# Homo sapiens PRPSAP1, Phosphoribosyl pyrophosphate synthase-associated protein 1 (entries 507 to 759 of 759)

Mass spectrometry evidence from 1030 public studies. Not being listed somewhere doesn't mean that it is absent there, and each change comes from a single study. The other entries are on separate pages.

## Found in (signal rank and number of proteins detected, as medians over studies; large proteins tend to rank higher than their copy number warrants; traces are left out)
interventricular septum | rank 2900 of 5400 (1 study)
JHOC-5 cells | rank 3200 of 6900 (2 studies, 2300 to 4200)
Capan-2 cells | rank 2800 of 4900 (1 study)
differentiated neural progenitor cells | rank 3000 of 5900 (1 study)
monocyte-derived mature dendritic cells (Homo sapiens with Human alphaherpesvirus 2) | rank 2400 of 3900 (1 study)
lung tumor | rank 3000 of 5700 (4 studies, 1400 to 4500)
iPSC-derived astrocytes | rank 3300 of 6900 (3 studies, 2700 to 3400)
lung | rank 2700 of 4700 (7 studies, 900 to 3400)
kidney endothelial cells | rank 3600 of 8500 (1 study)
mature monocyte-derived dendritic cells (Homo sapiens with human herpesvirus 2) | rank 2400 of 3800 (1 study)
OKF6/TERT1 cells | rank 2500 of 4100 (1 study)
cardiac organoids | rank 3200 of 6600 (1 study)
colon mucosa | rank 2800 of 4900 (1 study)
olfactory mucosa | rank 2300 of 3300 (1 study)
aortic endothelial cells | rank 3700 of 8600 (1 study)
kidney | rank 2400 of 3600 (4 studies, 1900 to 3300)
right atrium | rank 2900 of 5300 (1 study)
iPSC-derived midbrain progenitor cells | rank 3200 of 6700 (1 study)
AMO-1 cells | rank 2900 of 5300 (1 study)
cultured cancer cells | rank 3700 of 8300 (1 study)
bone marrow mesenchymal stem cells | rank 3000 of 5500 (2 studies, 2500 to 3400)
giant cell tumor of bone cells | rank 3400 of 7000 (1 study)
fibroblasts (Homo sapiens with Human betaherpesvirus 5) | rank 3300 of 6900 (1 study)
stratum corneum | rank 2400 of 3500 (1 study)
SKM-1 cells | rank 3100 of 6000 (1 study)
ovarian tumor | rank 3500 of 7300 (3 studies, 3400 to 3500)
BxPC-3 cells | rank 2400 of 3400 (2 studies, 2300 to 2400)
mammary epithelial and breast cancer cell lines | rank 2700 of 4300 (1 study)
transplanted colon organoids | rank 2800 of 4700 (1 study)
liver endothelial cells | rank 3800 of 8400 (1 study)
AML blasts | rank 2900 of 5000 (1 study)
NCI-H2030 cells | rank 3100 of 5600 (2 studies, 2200 to 3900)
astrocytes | rank 2600 of 4000 (2 studies, 1700 to 3500)
peripheral blood AML blasts | rank 3000 of 5500 (1 study)
Caco-2 cells (Homo sapiens with Severe acute respiratory syndrome coronavirus 2) | rank 3000 of 5200 (3 studies, 2000 to 3000)
activated CD4+ T cells | rank 2400 of 3400 (1 study)
thoracic aorta | rank 3400 of 6800 (1 study)
Merkel cell carcinoma xenograft tumor (Homo sapiens with Mus musculus) | rank 4300 of 11000 (1 study)
T cells | rank 2700 of 4400 (5 studies, 1700 to 3500)
SNU-C5 cells (Homo sapiens with Escherichia coli) | rank 4000 of 9100 (1 study)
HFFF2 cells | rank 3400 of 6700 (1 study)
Calu-3 cells | rank 3600 of 7400 (2 studies, 3500 to 3700)
monocyte-derived mature dendritic cells (Homo sapiens with Human alphaherpesvirus 1) | rank 2600 of 3900 (1 study)
iPSC-derived neural cells | rank 3800 of 8300 (1 study)
bile duct | rank 2800 of 4600 (1 study)
skin organoid epidermis | rank 3500 of 7100 (1 study)
BLM cells | rank 3700 of 7700 (1 study)
HL-60 cells | rank 3200 of 5700 (3 studies, 1700 to 3700)
SW480 and SW620 cells | rank 2500 of 3700 (1 study)
ME-1 cells | rank 3200 of 5800 (1 study)
thyroid gland | rank 2700 of 4100 (2 studies, 2700 to 2800)
SNU-C5 cells | rank 3800 of 8000 (1 study)
ChiPS4 cells | rank 2600 of 3900 (1 study)
WaGa cells (Homo sapiens with Merkel cell polyomavirus) | rank 2700 of 4200 (1 study)
endothelial colony forming cells | rank 3900 of 8300 (1 study)
AC16 cells (Homo sapiens with Severe acute respiratory syndrome coronavirus 2) | rank 2800 of 4400 (1 study)
HPNE cells | rank 3000 of 4900 (1 study)
IGROV1 cells | rank 3100 of 5200 (1 study)
NB4 cells | rank 3000 of 4900 (2 studies, 2300 to 3700)
myocardium | rank 3300 of 6000 (1 study)
SET-2 cells | rank 3300 of 5900 (1 study)
kidney tubular epithelial cells | rank 4100 of 9200 (1 study)
hippocampus | rank 2800 of 4200 (3 studies, 2500 to 2900)
nasal mucosa | rank 2700 of 4000 (1 study)
SK-MEL-2 cells | rank 3500 of 6600 (1 study)
LNCaP AI cells | rank 3600 of 6700 (1 study)
NCI-H929 cells | rank 4000 of 8500 (1 study)
peripheral blood leukemia cells | rank 3300 of 5600 (3 studies, 3000 to 3600)
colon | rank 2900 of 4400 (3 studies, 2300 to 3000)
SIG-M5 cells | rank 3300 of 5800 (1 study)
CD4+ CAR-T cells | rank 3100 of 5100 (1 study)
limbal epithelial stem cells | rank 2800 of 4100 (1 study)
OCI-AML3 cells | rank 3200 of 5200 (2 studies, 2800 to 3500)
blood outgrowth endothelial cells | rank 4000 of 8300 (1 study)
OCI-AML2 cells | rank 3400 of 6100 (1 study)
UT-7 cells | rank 3400 of 5900 (1 study)
heart left ventricle | rank 3700 of 6800 (2 studies, 2600 to 4800)
CaOV3 cells | rank 3200 of 5000 (1 study)
iPSC-derived myoblasts | rank 3400 of 5700 (1 study)
cardiac endothelial cells | rank 4100 of 8400 (1 study)
iPSC-derived dopaminergic neurons | rank 4200 of 8800 (1 study)
pelvis bone marrow | rank 3300 of 5500 (1 study)
peripheral blood mononuclear cells | rank 3500 of 6100 (4 studies, 2400 to 3600)
IMR-90 cells | rank 3900 of 7500 (1 study)
liver sinusoidal endothelial cells | rank 3700 of 6800 (1 study)
TT cells | rank 4100 of 8100 (1 study)
colorectal adenoma | rank 3600 of 6300 (2 studies, 3100 to 4100)
iPSC-derived cardiomyocytes | rank 4300 of 8800 (2 studies, 4000 to 4500)
pleura | rank 3400 of 5500 (1 study)
NT2-D1 cells | rank 3200 of 4800 (1 study)
SK-BR-3 cells | rank 3400 of 5700 (2 studies, 2900 to 4000)
HPAF-II cells | rank 3200 of 4900 (1 study)
exocrine pancreas parenchyma | rank 3500 of 5900 (1 study)
EOL-1 cells | rank 3500 of 5900 (1 study)
iPSC-derived cardiac cells | rank 3800 of 6800 (1 study)
ML-2 cells | rank 3500 of 5800 (1 study)
ovarian carcinoma | rank 3100 of 4400 (1 study)
granulosa cells | rank 3200 of 4600 (1 study)
AGS cells | rank 3400 of 5300 (3 studies, 1700 to 3500)
coronary artery endothelial cells | rank 3200 of 4800 (1 study)
TEX cells | rank 3800 of 6800 (1 study)
K029A cells | rank 3800 of 6600 (1 study)
ES-2 cells | rank 3300 of 4800 (1 study)
vertebra bone marrow | rank 3500 of 5400 (1 study)
aortic smooth muscle cells | rank 3400 of 5300 (1 study)
NIH:OVCAR-3 cells | rank 3300 of 4900 (1 study)
astrocytes (Homo sapiens with Severe acute respiratory syndrome coronavirus 2) | rank 3600 of 5600 (1 study)
jejunal enterocytes | rank 3800 of 6200 (1 study)
RS4;11 cells | rank 3700 of 5800 (1 study)
astrocytes (Homo sapiens with Human immunodeficiency virus 1 with Severe acute respiratory syndrome coronavirus 2) | rank 3600 of 5600 (1 study)
OV81.2 cells | rank 4200 of 7200 (1 study)
SU.86.86 cells | rank 4500 of 7900 (1 study)
hepatic stellate cells | rank 4000 of 6400 (1 study)
SEM cells | rank 4600 of 8100 (1 study)
tumor | rank 4000 of 6200 (1 study)
embryoid bodies | rank 4400 of 7200 (1 study)
KM12C cells | rank 4200 of 6800 (1 study)
KBM-7 cells | rank 4500 of 7500 (1 study)
lentoid bodies | rank 4900 of 8700 (1 study)
proximal tubular epithelial cells | rank 4400 of 6400 (1 study)
hESC-derived organoids | rank 4700 of 7200 (1 study)
pericytes | rank 4500 of 6500 (1 study)
synovial membrane | rank 4800 of 7000 (1 study)

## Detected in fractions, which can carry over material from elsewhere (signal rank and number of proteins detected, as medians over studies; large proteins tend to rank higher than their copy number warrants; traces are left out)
fibroblasts, cytosol | rank 580 of 6100 (1 study)
RT4 cells, amyloid fraction | rank 280 of 1300 (1 study)
fibroblasts, cytosol (Homo sapiens with Murine respirovirus) | rank 610 of 5900 (1 study)
blood plasma, depleted of abundant proteins | rank 640 of 2200 (1 study)
HEK293F cells, cytoplasm | rank 1200 of 5700 (1 study)
liver, microsomes | rank 1100 of 3800 (1 study)
MDA-MB-231 cells, cytosol | rank 1200 of 4200 (1 study)
neuroblastoma xenograft, plasma membrane | rank 1300 of 4500 (1 study)
foreskin fibroblasts, cytoplasm | rank 1600 of 5900 (1 study)
fibroblasts, organelles (Homo sapiens with Murine respirovirus) | rank 1900 of 6700 (1 study)
IMR-90 cells, insoluble fraction | rank 2100 of 7300 (1 study)

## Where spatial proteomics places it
proteasome | U2OS cells, A549 cells
cytosol | HEK293 cells

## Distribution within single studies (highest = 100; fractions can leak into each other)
HCC1569 cells 100, LCC2 cells 60, MCF7 cells 57, HCC70 cells 54, down to BT-549 cells 36
HCC2157 cells 100, HCC1599 cells 85, MDA-MB-468 cells 53, MDA-MB-453 cells 51, down to SUM185PE cells 35
KG-1 cells 100, Kasumi-1 cells 98, KG-1a cells 92, Mono-Mac-6 cells 91, down to HEL92.1.7 cells 25
SK-MEL-1 cells 100, SH-4 cells 77, SK-MEL-3 cells 61, G-361 cells 55, down to RPMI-7951 cells 37
KYSE-270 cells 100, COR-L24 cells 85, TT cells 43, SU.86.86 cells 33
SK-N-AS cells 100, Jurkat cells 64, HEK293T cells 63, CAL-33 cells 45
HLE cells 100, SNU-182 cells 85, SNU-387 cells 66, HepG2 cells 65, down to HuH-6 cells 28
PANC-1 cells 100, MIA PaCa-2 cells 75, SW1990 cells 64, HPAC cells 60, down to AsPC-1 cells 49
HLE cells 100, SNU-182 cells 85, SNU-387 cells 66, HepG2 cells 65, down to Huh-6 cells 28
PANC-1 cells 100, PANC-1 and stellate cell co-culture 89, pancreatic stellate cells 44
OVSAHO cells 100, JHOC-5 cells 71, SK-OV-3 cells 57, A2780 cells 50, down to KURAMOCHI cells 11
fractions of neural stem cells: cytosol 100, whole 71, nucleus 18

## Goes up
human 22Rv1 prostate cancer cells | PeS-9 (4 µM, 48 h) vs DMSO vehicle | 1.8-fold (n=3)
human C3A hepatocellular carcinoma cells | 3D culture vs 2D culture | 1.6-fold (n=3)
human Calu-3 cells | SARS-CoV-2 infection (24 h) vs mock | 1.6-fold (n=3)
human cerebral organoids derived from stem cells | day 70 vs day 0 of differentiation | 1.3-fold (n=4)
human cerebral organoids derived from stem cells | day 120 vs day 0 of differentiation | 1.4-fold (n=4)
extracellular vesicles isolated from the interstitium of human colon tissue | colon tumour vs non-tumour mucosa | 2.1-fold (n=10)
human CRL-1620 brain cancer cells | Plasmax vs DMEM culture medium | quantified only in Plasmax (n=3)
human HEK293T cells | cysteine-free medium vs complete medium (24 h) | 1.5-fold (n=4)
human HEK293T cells | MG132 vs DMSO in cysteine-free medium | 2.1-fold (n=4)
small extracellular vesicles from the supernatant of human iPSC-derived astrocytes | JC polyomavirus infection (day 14) vs mock infection | 1.8-fold (n=4)
small extracellular vesicles from the supernatant of human iPSC-derived astrocytes | JC polyomavirus infection (day 21) vs mock infection | 2.6-fold (n=4)
small extracellular vesicles from the supernatant of human iPSC-derived astrocytes | JC polyomavirus infection (day 28) vs mock infection | 2.6-fold (n=4)
macrophages differentiated from human induced pluripotent stem cells | IFNγ plus LPS (48 h) vs untreated | 1.8-fold (n=3)
fresh-frozen tumour tissue from patients with liver or bile duct cancers | hepatocellular carcinoma vs intrahepatic cholangiocarcinoma on normal liver | 3.9-fold (n=6)
human MCF7 breast cancer cells | tamoxifen-resistant (TAMR) cells with 4-hydroxytamoxifen vs parental cells in normal medium | 1.6-fold (n=3)
human MDA-MB-231 breast cancer cells vs human MCF-10A breast epithelial cells | MDA-MB-231 triple-negative breast cancer cells vs non-tumorigenic MCF-10A cells | 3.5-fold (n=9)
3D neural stem cell spheroids derived from human SBAD2 iPSCs by neural induction vs human SBAD2 induced pluripotent stem cells | day 21 neural stem cells vs day 0 iPSCs | quantified only in D21 control (n=5)
human PC3 prostate cancer cells vs human RWPE-1 benign prostate epithelial cells | PC3 prostate cancer cells vs benign RWPE-1 cells, both in MEM | 2.1-fold (n=3)
human ReNcell neural stem cells differentiated into neurons | day 8 vs day 0 of neuronal induction, 2D culture | 1.4-fold (n=2)
human ReNcell neural stem cells differentiated into neurons | day 18 vs day 0 of neuronal induction, 2D culture | 1.4-fold (n=2)
human ReNcell neural stem cells differentiated into neurons | day 8 vs day 0 of neuronal induction, 3D culture | 1.4-fold (n=2)
human ReNcell neural stem cells differentiated into neurons | day 18 vs day 0 of neuronal induction, 3D culture | 1.6-fold (n=2)
human RPE1 cells arrested in G1 with palbociclib | palbociclib alone (enlarged) vs palbociclib plus Torin1 for 6 days | 1.4-fold (n=3)
sonicate fluid from arthroplasty components removed at revision surgery from people | periprosthetic joint infection vs non-infectious arthroplasty failure | 3.5-fold (n=24)
human pluripotent stem cells differentiating into cerebral organoids | 8 days vs 0 min of differentiation | 1.4-fold (n=4)
laser-microdissected grey matter of temporal cortex from human post-mortem brain | semantic dementia vs non-demented controls | 1.9-fold (n=22)
human U251 glioblastoma cells under continuous temozolomide treatment | temozolomide for 6 days vs untreated | 1.6-fold (n=5)
chromatin fraction of human U2OS cells | H2O2 (60 min) vs untreated | 2.8-fold (n=4)

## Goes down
human A1847 ovarian cancer cells | dBET6-resistant vs parental | 2.7-fold (n=4)
human A1847 ovarian cancer cells | thalidomide-degrader-resistant vs parental | 2.2-fold (n=4)
primary B cells isolated from human peripheral blood and cultured | EBV infection (2 days) vs uninfected | 1.5-fold (n=3)
primary B cells isolated from human peripheral blood and cultured | EBV infection (4 days) vs uninfected | 1.7-fold (n=3)
primary B cells isolated from human peripheral blood and cultured | EBV infection (7 days) vs uninfected | 1.6-fold (n=3)
primary B cells isolated from human peripheral blood and cultured | EBV infection (14 days) vs uninfected | 1.6-fold (n=3)
primary B cells isolated from human peripheral blood and cultured | EBV infection (28 days) vs uninfected | 1.7-fold (n=3)
normal human dermal fibroblasts cultured in vitro | conversion into adipocyte-like cells vs non-converted fibroblasts | 2.4-fold (n=6)
adipocytes differentiated in culture from stromal vascular fraction cells of human subcutaneous adipose tissue | rosiglitazone vs solvent control | 1.5-fold (n=7)
microdissected parenchymal regions of pancreas from pancreatic ductal adenocarcinoma patients | neoplastic parenchyma vs histologically healthy acinar parenchyma | 1.6-fold (n=9)
laser-microdissected epithelial cells from human fallopian tube lesions and high-grade serous carcinoma | STIL vs FOXJ1-negative epithelium | 1.5-fold (n=8)
human HCT116 colorectal cancer cells | miR-195-5p mimic vs negative control mimic | 2-fold (n=3)
human HCT116 colorectal cancer cells | miR-497-5p mimic vs negative control mimic | 2-fold (n=3)
human induced pluripotent stem cells undergoing hepatogenic differentiation | day 12 of hepatogenic differentiation vs day 0 undifferentiated | 1.8-fold (n=4)
human induced pluripotent stem cells undergoing hepatogenic differentiation | day 12 of HC3X differentiation vs day 0 undifferentiated | 1.7-fold (n=4)
human induced pluripotent stem cells undergoing hepatogenic differentiation | day 20 of HC3X differentiation vs day 0 undifferentiated | 1.8-fold (n=4)
human HMC3 microglial cells | narciclasine (24 h) vs DMSO | 1.5-fold (n=3)
human imBMEP-A immortalized bone marrow erythroid progenitor cells | day 7 vs day 0 of differentiation | 3.3-fold (n=8)
infrarenal abdominal aorta tissue from human adults | aneurysm tissue without thrombus vs control aorta | 1.5-fold (n=5)
human KOLF2.1J iPSCs differentiated into neurons in culture | day 10 of neuronal differentiation vs undifferentiated iPSCs | 1.5-fold (n=5)
human Ff-I01 iPSCs differentiated into hepatocyte-like cells in 2D culture | day 4 of differentiation vs day 0 iPSCs | 1.6-fold (n=2)
human Ff-I01 iPSCs differentiated into hepatocyte-like cells in 2D culture | day 7 of differentiation vs day 0 iPSCs | 2.8-fold (n=3)
human Ff-I01 iPSCs differentiated into hepatocyte-like cells in 2D culture | day 9 of differentiation vs day 0 iPSCs | 2.9-fold (n=3)
human Ff-I01 iPSCs differentiated into hepatocyte-like cells in 2D culture | day 11 of differentiation vs day 0 iPSCs | 3.3-fold (n=3); this study has 3 more such comparisons
human jejunal enteroids derived from adult stem cells | apical-out suspension culture vs Matrigel culture, both in differentiation medium for 6 days | 2.4-fold (n=4)
human K029A melanoma cells | chronic BRAF-inhibitor resistant vs parental, both DMSO-treated | 1.3-fold (n=3)
liver tissue from patients with hepatocellular carcinoma | hepatocellular carcinoma tumor vs adjacent non-tumor tissue | 1.7-fold (n=124)
formalin-fixed paraffin-embedded liver tissue from patients with hepatocellular carcinoma | lymphocyte-rich hepatocellular carcinoma vs adjacent normal tissue | 1.7-fold (n=13)
immune cell-depleted cell pellets (tumor, hepatocyte and stromal cells) from liver tissue of patients with hepatocellular carcinoma | hepatocellular carcinoma tumor vs adjacent non-tumorous liver | 1.7-fold (n=29)
RIPA-soluble protein fraction of human liver tissue | severe alcohol-related hepatitis vs healthy liver | 2.7-fold (n=11)
RIPA-soluble protein fraction of human liver tissue | alcohol-related cirrhosis vs healthy liver | 2-fold (n=11)
human MHH-ES-1 Ewing sarcoma cells with doxycycline-inducible EWSR1-FLI1 shRNA | doxycycline-induced EWSR1-FLI1 knockdown vs untreated | 1.7-fold (n=3)
human PaTu-8902 pancreatic cancer cells | 500 nM brequinar (7 days) vs DMSO | 1.6-fold (n=3)
human PaTu-8902 pancreatic cancer cells | 5 uM brequinar (7 days) vs DMSO | 1.4-fold (n=3)
human PC-3 prostate cancer cells | long-term zinc treatment vs untreated | 2.1-fold (n=3)
human SH-SY5Y neuroblastoma cells | retinoic acid (7 days) vs vehicle | 1.8-fold (n=3)
human SH-SY5Y neuroblastoma cells | differentiated vs undifferentiated, wild type | 1.7-fold (n=3)
human SW620 colorectal cancer cells | oxaliplatin vs untreated, both with OGT knockdown | 2.3-fold (n=3)
in vitro stimulated primary human T cells | chronic vs acute stimulation at day 8 | 2-fold (n=3)
human naive pluripotent stem cells differentiated in 2D culture toward trophectoderm | 2% DMSO vs N2B27 medium without DMSO | 1.6-fold
human WaGa Merkel cell carcinoma cells | TA shRNA knockdown vs no knockdown, both with doxycycline for 9 days | 1.9-fold (n=3)
human WaGa Merkel cell carcinoma cells | TA shRNA knockdown vs wild type (10 days) | 2.1-fold (n=3)

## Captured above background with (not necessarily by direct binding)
co-immunoprecipitates from transfected human cells | IL-23alpha co-IP vs empty vector, both UV-irradiated | 3.6-fold (n=3)
BioID streptavidin pull-downs of BirA*-GR from human Flp-In T-REx 293 cells vs streptavidin pull-downs of BirA* control from human Flp-In T-REx 293 cells | BirA*-GR pull-down vs BirA* alone, both with dexamethasone | quantified only in GR Dex (n=2)
APEX2 proximity-labelling streptavidin pull-downs from human HEK293 Flp-In T-REx cells | APEX2-ULK1 vs APEX2 alone, both with non-targeting siRNA | 3.6-fold (n=3)
APEX2 proximity-labelling streptavidin pull-downs from human HEK293 Flp-In T-REx cells | APEX2-ULK1 vs APEX2 alone, both with FIP200 siRNA | 3.1-fold (n=3)
streptavidin pull-downs of probe-labelled HEK293 cell lysate | alkyne probe ABP816 pull-down vs DMSO | quantified only in Probe ABP816 (n=3)
anti-GFP pull-downs from human HEK293-derived cells | TTC33-EGFP pull-down vs non-tagged control | 2.7-fold (n=3)
Strep affinity pull-downs from human HEK293T cells | TwinStrep-AMPK alpha1 pull-down vs vector control pull-down | 4.4-fold (n=3)
anti-FLAG pull-downs from human HEK293T cells | FLAG-SCRIB pull-down vs control pull-down | 7.9-fold (n=9)
Strep-Tactin pull-downs from human HEK293T cells | AKAP2 pull-down vs empty vector pull-down | 2.5-fold (n=3)
anti-FLAG pull-downs from human HKE3 colorectal cancer cells | FLAG-PRKD1 pull-down vs empty vector pull-down | 2.3-fold (n=6)
RNA-binding protein pull-downs from human Jurkat T cells co-incubated with EVs from RBE cells | EV RNA-tagged pull-down vs control, 5 h co-incubation | quantified only in EV RNA 5 h (n=3)

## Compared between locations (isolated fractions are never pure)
Homo sapiens | embryonal carcinoma cells vs foreskin fibroblasts | quantified only in EC cells (n=3)
Homo sapiens | primary adipocytes vs stromal vascular fraction | 1.6-fold lower (n=7)
extracellular vesicles isolated by density gradient from postmortem brain tissue of individuals with Alzheimer's disease | density fraction 4 (endo-lysosomal-enriched EVs) vs fraction 1 (plasma membrane-enriched EVs) | 1.7-fold lower (n=8)
Homo sapiens CD4+ T cells | nucleus vs cytosol, resting cells | 2.9-fold lower (n=3)
Homo sapiens CD4+ T cells | membrane/organelle fraction vs cytosol, resting cells | 3.1-fold lower (n=3)
conditioned medium of human DiFi colorectal cancer cells | exomeres vs extracellular vesicle pellet, 2D culture | 4-fold lower (n=3)
conditioned medium of human DiFi colorectal cancer cells | supermeres vs extracellular vesicle pellet, 2D culture | quantified only in EV pellet 2D (n=3)
conditioned medium of human DiFi colorectal cancer cells | exomeres vs extracellular vesicle pellet, 3D culture | 6.4-fold lower (n=3)
conditioned medium of human DiFi colorectal cancer cells | supermeres vs extracellular vesicle pellet, 3D culture | quantified only in EV pellet 3D (n=3)
Homo sapiens | embryonic stem cells vs foreskin fibroblasts | quantified only in hESCs (n=3)
Homo sapiens | fibroblasts vs iPSCs | 1.5-fold higher (n=3)
Homo sapiens foreskin fibroblasts | nuclear vs cytoplasmic fraction, mock-infected | 2.4-fold lower (n=3)
Homo sapiens HEK293F cells | nuclear fraction vs cytoplasmic fraction | quantified only in cytoplasm input (n=4)
Homo sapiens | hepatic stellate cells vs hepatocytes | 3.4-fold lower (n=3)
Homo sapiens | HepG2 cells vs PH5CH hepatocytes | 1.9-fold higher (n=3)
Homo sapiens | HLE cells vs PH5CH hepatocytes | 2.5-fold higher (n=3)
Homo sapiens | KURAMOCHI vs OVSAHO cells | 8.5-fold lower (n=6)
human neural stem cells | nucleus vs whole cell input | 3.8-fold lower (n=4)
human neural stem cells | nucleus vs cytosol | 5-fold lower (n=4)
Homo sapiens | hSYN1::dTomato+ neurons vs SOX2::EGFP+ progenitors at day 40 | 1.3-fold lower (n=3)

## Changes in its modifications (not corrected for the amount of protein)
S215 phosphorylation (Q14558): human cardiac myocytes (HCM) in culture | 10% serum (10 min) vs untreated | 1.7-fold lower (n=4)
S215 phosphorylation (Q14558): human HMEC-1 microvascular endothelial cells | cardiac progenitor cell EVs (30 min) vs PBS | 2.7-fold higher (n=3)
S215 phosphorylation (Q14558): human PANC-1 pancreatic carcinoma cells | vvDD-IL2 vaccinia virus infection vs mock | 1.3-fold lower (n=4)
T205 phosphorylation (Q14558): human PANC-1 pancreatic carcinoma cells | vvDD-IL2 vaccinia virus infection vs mock | 1.5-fold lower (n=4)